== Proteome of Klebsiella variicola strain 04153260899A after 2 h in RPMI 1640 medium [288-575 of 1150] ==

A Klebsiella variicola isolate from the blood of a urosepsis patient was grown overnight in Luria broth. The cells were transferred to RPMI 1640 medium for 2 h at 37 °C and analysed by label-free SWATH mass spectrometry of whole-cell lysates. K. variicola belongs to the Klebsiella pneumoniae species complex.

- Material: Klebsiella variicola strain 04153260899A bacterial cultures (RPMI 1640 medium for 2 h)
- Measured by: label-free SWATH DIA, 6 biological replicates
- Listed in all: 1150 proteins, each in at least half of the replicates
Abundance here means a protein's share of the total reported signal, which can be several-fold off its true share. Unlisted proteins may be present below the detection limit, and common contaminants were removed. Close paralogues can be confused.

rank	symbol	protein	share (ppm)
288	KPK_3575	CoA-binding protein	660
289	KPK_3531	YccJ protein	660
290	fur	ferric iron uptake transcriptional regulator	660
291	cspE	cold shock-like protein CspE	660
292	ugpB	sn-glycerol-3-phosphate ABC transporter substrate-binding protein UgpB	650
293	nhoA	N-hydroxyarylamine O-acetyltransferase	650
294	KPK_2356	Grx4 family monothiol glutaredoxin	650
295	cyoA	cytochrome o ubiquinol oxidase subunit II	650
296	uspG	universal stress protein UspG	640
297	frdA	fumarate reductase (quinol) flavoprotein subunit	640
298	tdh	L-threonine 3-dehydrogenase	640
299	manA	mannose-6-phosphate isomerase	640
300	hemY	protoheme IX biogenesis protein HemY	640
301	KPK_0699	glutathione-dependent disulfide-bond oxidoreductase	640
302	selD	selenide, water dikinase SelD	630
303	rfbA	glucose-1-phosphate thymidylyltransferase	630
304	pheT	phenylalanine--tRNA ligase subunit beta	630
305	areB	NAD(P)-dependent alcohol dehydrogenase	630
306	KPK_0984	LOG family protein	620
307	gyrB	DNA topoisomerase (ATP-hydrolyzing) subunit B	620
308	KPK_5376	uroporphyrinogen-III C-methyltransferase	620
309	purH	Bifunctional purine biosynthesis protein PurH	610
310	greA	transcription elongation factor GreA	610
311	rpmC	Large ribosomal subunit protein uL29	600
312	accD	acetyl-CoA carboxylase, carboxyltransferase subunit beta	600
313	metG	Methionine--tRNA ligase	590
314	bamB	outer membrane protein assembly factor BamB	590
315	mdoG	Glucans biosynthesis protein G	590
316	KPK_2411	DUF3313 domain-containing protein	590
317	paaY	phenylacetic acid degradation protein PaaY	580
318	kdsA	2-dehydro-3-deoxyphosphooctonate aldolase	580
319	mtlA	PTS mannitol transporter subunit IICBA	580
320	KPK_3239	NAD(P)H nitroreductase	580
321	serC	Phosphoserine aminotransferase	580
322	surA	peptidylprolyl isomerase SurA	570
323	glgA	Glycogen synthase	570
324	infC	translation initiation factor IF-3	570
325	acrB	multidrug efflux RND transporter permease subunit	570
326	lsrF	3-hydroxy-5-phosphonooxypentane-2,4-dione thiolase	570
327	KPK_1269	alpha-2-macroglobulin family protein	570
328	ggt	gamma-glutamyltransferase	560
329	gfcE	polysaccharide export protein	560
330	rpoD	RNA polymerase sigma factor RpoD	560
331	grpE	Protein GrpE	560
332	ssb	single-stranded DNA-binding protein SSB1	560
333	fabG	3-oxoacyl-ACP reductase FabG	560
334	uspE	universal stress protein UspE	550
335	valS	valine--tRNA ligase	550
336	gcvT	glycine cleavage system aminomethyltransferase GcvT	550
337	KPK_2933	DUF1471 domain-containing protein	550
338	atpC	ATP synthase epsilon chain	550
339	KPK_1737	alpha/beta hydrolase	540
340	ppiD	peptidylprolyl isomerase	540
341	KPK_3176	threonylcarbamoyl-AMP synthase	540
342	artI	arginine ABC transporter substrate-binding protein	530
343	KPK_2951	putative selenium delivery protein YdfZ	530
344	astE	succinylglutamate desuccinylase	530
345	purA	Adenylosuccinate synthetase	530
346	pstS	phosphate ABC transporter substrate-binding protein PstS	530
347	guaA	GMP synthase [glutamine-hydrolyzing]	520
348	zapB	Cell division protein ZapB	520
349	proS	Proline--tRNA ligase	520
350	gltX	Glutamate--tRNA ligase	510
351	KPK_0772	tRNA-modifying protein YgfZ	510
352	hslU	ATP-dependent protease ATPase subunit HslU	510
353	rfbB	dTDP-glucose 4,6-dehydratase	510
354	KPK_2612	Putative lipoprotein	500
355	KPK_5086	isovaleryl-CoA dehydrogenase	500
356	glmS	glutamine--fructose-6-phosphate transaminase (isomerizing)	500
357	KPK_1131	Uncharacterized protein	500
358	pepA	Probable cytosol aminopeptidase	500
359	rplS	Large ribosomal subunit protein bL19	500
360	lsrG	(4S)-4-hydroxy-5-phosphonooxypentane-2,3-dione isomerase	500
361	ptsG	PTS glucose transporter subunit IIBC	500
362	frsA	Esterase FrsA	500
363	dapA	4-hydroxy-tetrahydrodipicolinate synthase	500
364	typA	ribosome-dependent GTPase TypA	490
365	glk	Glucokinase	490
366	efp	Elongation factor P	490
367	otsA	alpha,alpha-trehalose-phosphate synthase	490
368	bcsB	cellulose biosynthesis cyclic di-GMP-binding regulatory protein BcsB	490
369	glaH	Glutarate 2-hydroxylase	490
370	KPK_0518	outer membrane lipid asymmetry maintenance protein MlaD	480
371	gshB	glutathione synthase	480
372	hldE	Bifunctional protein HldE	480
373	KPK_3248	D-hexose-6-phosphate mutarotase	480
374	KPK_4079	sugar ABC transporter substrate-binding protein	480
375	gsiB	glutathione ABC transporter substrate-binding protein GsiB	480
376	hisJ	histidine ABC transporter substrate-binding protein HisJ	480
377	adhC	S-(hydroxymethyl)glutathione dehydrogenase/class III alcohol dehydrogenase	470
378	recA	Protein RecA	470
379	KPK_2945	DUF945 domain-containing protein	470
380	engD	redox-regulated ATPase YchF	470
381	KPK_0741	metalloprotease	470
382	carA	carbamoyl-phosphate synthase small subunit	470
383	acpP	Acyl carrier protein	460
384	asd	aspartate-semialdehyde dehydrogenase	460
385	thrA	bifunctional aspartate kinase/homoserine dehydrogenase I	460
386	olgA	aldehyde dehydrogenase	460
387	bglX	beta-glucosidase BglX	460
388	minE	Cell division topological specificity factor	460
389	KPK_5416	DUF413 domain-containing protein	450
390	etk	polysaccharide biosynthesis tyrosine autokinase	450
391	KPK_3956	3-oxoacyl-ACP reductase FabG	450
392	KPK_0586	DUF1090 domain-containing protein	450
393	rplT	Large ribosomal subunit protein bL20	450
394	hutH	Histidine ammonia-lyase	450
395	purE	5-(carboxyamino)imidazole ribonucleotide mutase	440
396	KPK_3737	DUF1471 domain-containing protein	440
397	mppA	peptide ABC transporter substrate-binding protein	440
398	hutU	Urocanate hydratase	440
399	KPK_2791	Hsp20 family protein	440
400	glgB	1,4-alpha-glucan branching enzyme	440
401	clpP	ATP-dependent Clp endopeptidase proteolytic subunit ClpP	440
402	gst	glutathione transferase GstA	440
403	yajC	preprotein translocase subunit YajC	430
404	ppc	Phosphoenolpyruvate carboxylase	430
405	ispG	4-hydroxy-3-methylbut-2-en-1-yl diphosphate synthase (flavodoxin)	430
406	ydcW	aminobutyraldehyde dehydrogenase	430
407	fabF	beta-ketoacyl-ACP synthase II	430
408	argG	Argininosuccinate synthase	420
409	KPK_3340	ferritin-like domain-containing protein	420
410	KPK_2132	fructosamine kinase family protein	420
411	nuoB	NADH-quinone oxidoreductase subunit B	420
412	parM	recombinase	420
413	fabD	ACP S-malonyltransferase	420
414	KPK_1363	Dyp-type peroxidase	420
415	degQ	serine endoprotease DegQ	410
416	rhlB	ATP-dependent RNA helicase RhlB	410
417	KPK_3588	intermembrane transport protein PqiB	410
418	lptA	lipopolysaccharide ABC transporter substrate-binding protein LptA	410
419	gyrA	DNA topoisomerase (ATP-hydrolyzing) subunit A	400
420	ileS	Isoleucine--tRNA ligase	400
421	feaB	aldehyde dehydrogenase family protein	400
422	bamA	Outer membrane protein assembly factor BamA	390
423	bamC	outer membrane protein assembly factor BamC	390
424	hemC	Porphobilinogen deaminase	390
425	argT	lysine/arginine/ornithine ABC transporter substrate-binding protein ArgT	390
426	KPK_4767	murein transglycosylase	380
427	leuC	3-isopropylmalate dehydratase large subunit	380
428	pheS	Phenylalanine--tRNA ligase alpha subunit	380
429	rpsM	Small ribosomal subunit protein uS13	380
430	lpp	major outer membrane lipoprotein	380
431	glgP	glycogen phosphorylase	380
432	purF	amidophosphoribosyltransferase	380
433	clpX	ATP-dependent Clp protease ATP-binding subunit ClpX	380
434	map_1	type I methionyl aminopeptidase	380
435	ligA	DNA ligase	380
436	sthA	Soluble pyridine nucleotide transhydrogenase	370
437	tyrS	Tyrosine--tRNA ligase	370
438	ompC	porin OmpK36	370
439	ffh	signal recognition particle protein	370
440	trxB	thioredoxin-disulfide reductase	370
441	sufD	Fe-S cluster assembly protein SufD	370
442	ihfB	Integration host factor subunit beta	370
443	dksA	RNA polymerase-binding protein DksA	370
444	srmB	ATP-dependent RNA helicase SrmB	360
445	panB	3-methyl-2-oxobutanoate hydroxymethyltransferase	360
446	cmk	Cytidylate kinase	360
447	speA	Biosynthetic arginine decarboxylase	360
448	KPK_2078	DUF1883 domain-containing protein	360
449	purM	Phosphoribosylformylglycinamidine cyclo-ligase	360
450	deoD	Purine nucleoside phosphorylase DeoD-type	360
451	malM	maltose operon protein MalM	350
452	clpA	ATP-dependent Clp protease ATP-binding subunit ClpA	350
453	astB	N-succinylarginine dihydrolase	350
454	galE	UDP-glucose 4-epimerase GalE	340
455	secB	Protein-export protein SecB	340
456	bepA	beta-barrel assembly-enhancing protease	340
457	leuS	Leucine--tRNA ligase	340
458	rpsR	Small ribosomal subunit protein bS18	340
459	pyrI	aspartate carbamoyltransferase regulatory subunit	340
460	hinT	purine nucleoside phosphoramidase	340
461	KPK_2865	bifunctional NADP-dependent 3-hydroxy acid dehydrogenase/3-hydroxypropionate dehydrogenase YdfG	340
462	KPK_0615	glycerone kinase	330
463	KPK_4999	DUF853 domain-containing protein	330
464	purC	Phosphoribosylaminoimidazole-succinocarboxamide synthase	330
465	nagE	PTS N-acetyl glucosamine transporter subunit IIABC	330
466	fbp	Fructose-1,6-bisphosphatase class 1	330
467	gcvP	Glycine dehydrogenase (decarboxylating)	330
468	dcrB	DUF1795 domain-containing protein	330
469	gcd	glucose/quinate/shikimate family membrane-bound PQQ-dependent dehydrogenase	330
470	dadA	D-amino acid dehydrogenase	330
471	KPK_2613	NADH:flavin oxidoreductase/NADH oxidase	320
472	glmU	Bifunctional protein GlmU	320
473	xth	exodeoxyribonuclease III	320
474	KPK_1679	methyltransferase domain-containing protein	320
475	ribE	riboflavin synthase	320
476	fadB	Fatty acid oxidation complex subunit alpha	320
477	paaJ	3-oxoadipyl-CoA thiolase	320
478	KPK_0700	Uncharacterized protein	310
479	ompX	outer membrane protein OmpX	310
480	imp	LPS assembly protein LptD	310
481	KPK_2871	UPF0482 protein KPK_2871	310
482	KPK_0516	phospholipid ABC transporter ATP-binding protein MlaF	310
483	slyA	Transcriptional regulator SlyA	310
484	rpmG	Large ribosomal subunit protein bL33	310
485	gldA	glycerol dehydrogenase	300
486	gltB	glutamate synthase large subunit	300
487	mmsA	CoA-acylating methylmalonate-semialdehyde dehydrogenase	300
488	KPK_4213	SPFH/Band 7/PHB domain protein	300
489	dcyD	D-cysteine desulfhydrase	300
490	KPK_1600	ABC transporter substrate-binding protein	300
491	gshA	Glutamate--cysteine ligase	290
492	secD	protein translocase subunit SecD	290
493	cpsB_2	mannose-1-phosphate guanylyltransferase/mannose-6-phosphate isomerase	290
494	pyrH	UMP kinase	290
495	hemL	Glutamate-1-semialdehyde 2,1-aminomutase	290
496	fabZ	3-hydroxyacyl-[acyl-carrier-protein] dehydratase FabZ	290
497	rodZ	Cytoskeleton protein RodZ	290
498	KPK_5347	dienelactone hydrolase family protein	290
499	KPK_1457	phosphodiesterase	290
500	rbsB	ribose ABC transporter substrate-binding protein RbsB	290
501	KPK_2186	LysM peptidoglycan-binding domain-containing protein	280
502	KPK_1463	UPF0304 protein KPK_1463	280
503	secA	Protein translocase subunit SecA	280
504	prlC	oligopeptidase A	280
505	lpoB	penicillin-binding protein activator LpoB	280
506	KPK_3782	putative acyl-CoA thioester hydrolase	280
507	sspB	ClpXP protease specificity-enhancing factor	280
508	paaK	phenylacetate--CoA ligase	280
509	fabH	ketoacyl-ACP synthase III	280
510	maoC	phenylacetic acid degradation bifunctional protein PaaZ	280
511	nuoI	NADH-quinone oxidoreductase subunit NuoI	280
512	KPK_0565	divisome-associated lipoprotein YraP	280
513	astA	arginine N-succinyltransferase	270
514	ilvD	Dihydroxy-acid dehydratase	270
515	lrp	leucine-responsive transcriptional regulator Lrp	270
516	trpS	tryptophan--tRNA ligase	270
517	proA	Gamma-glutamyl phosphate reductase	270
518	hisS	Histidine--tRNA ligase	270
519	KPK_1412	phospholipid-binding lipoprotein MlaA	270
520	mpl	UDP-N-acetylmuramate:L-alanyl-gamma-D-glutamyl-meso-diaminopimelate ligase	260
521	yfbT	sugar phosphatase	260
522	dcp	peptidyl-dipeptidase Dcp	260
523	rnk	nucleoside diphosphate kinase regulator	260
524	purD	phosphoribosylamine--glycine ligase	260
525	KPK_3168	DUF2498 family protein	260
526	obg	GTPase Obg	260
527	metQ	MetQ/NlpA family lipoprotein	260
528	ilvE	branched-chain amino acid transaminase	260
529	pepP	Xaa-Pro aminopeptidase	260
530	KPK_0808	Divergent 4Fe-4S mono-cluster domain-containing protein	260
531	ahpF	alkyl hydroperoxide reductase subunit F	260
532	qor	quinone oxidoreductase	260
533	pdxB	Erythronate-4-phosphate dehydrogenase	260
534	ybiS	L,D-transpeptidase	260
535	cds1	PLP-dependent cysteine synthase family protein	250
536	KPK_4356	DUF2076 domain-containing protein	250
537	ompW	outer membrane protein OmpW	250
538	fdoG	formate dehydrogenase-N subunit alpha	250
539	glnS	Glutamine--tRNA ligase	250
540	KPK_0581	glutathione S-transferase family protein	250
541	padC	phenolic acid decarboxylase	250
542	KPK_4313	aldo/keto reductase	250
543	KPK_0560	N-acetyltransferase	240
544	elbB	isoprenoid biosynthesis glyoxalase ElbB	240
545	paaB	1,2-phenylacetyl-CoA epoxidase subunit B	240
546	psd	Phosphatidylserine decarboxylase proenzyme	240
547	KPK_5305	PTS sugar transporter subunit IIB	240
548	lptB	lipopolysaccharide ABC transporter ATP-binding protein	240
549	rpe	ribulose-phosphate 3-epimerase	240
550	KPK_3511	iron uptake system protein EfeO	240
551	KPK_0140	rhodanese-like domain-containing protein	240
552	narL	two-component system response regulator NarL	230
553	dnaN	DNA polymerase III subunit beta	230
554	ghrB	Glyoxylate/hydroxypyruvate reductase B	230
555	ubiE	Ubiquinone/menaquinone biosynthesis C-methyltransferase UbiE	230
556	pepT	Peptidase T	230
557	nuoE	NADH-quinone oxidoreductase subunit NuoE	230
558	yqhD	alcohol dehydrogenase	230
559	iolG	Inositol 2-dehydrogenase	230
560	ytfE	Iron-sulfur cluster repair protein YtfE	230
561	mukF	Chromosome partition protein MukF	220
562	nqrA	Na(+)-translocating NADH-quinone reductase subunit A	220
563	infA	translation initiation factor IF-1	220
564	KPK_2525	YdeI family stress tolerance OB fold protein	220
565	dsbA	thiol:disulfide interchange protein DsbA	220
566	accB	acetyl-CoA carboxylase biotin carboxyl carrier protein	220
567	rof	Rho-binding antiterminator	220
568	KPK_0104	YicC family protein	220
569	dhaK	dihydroxyacetone kinase subunit DhaK	220
570	aroK	shikimate kinase AroK	220
571	gpmI	2,3-bisphosphoglycerate-independent phosphoglycerate mutase	210
572	romA	MBL fold metallo-hydrolase	210
573	mog	molybdopterin adenylyltransferase	210
574	pyrD	Dihydroorotate dehydrogenase (quinone)	210
575	manZ	PTS mannose transporter subunit IID	210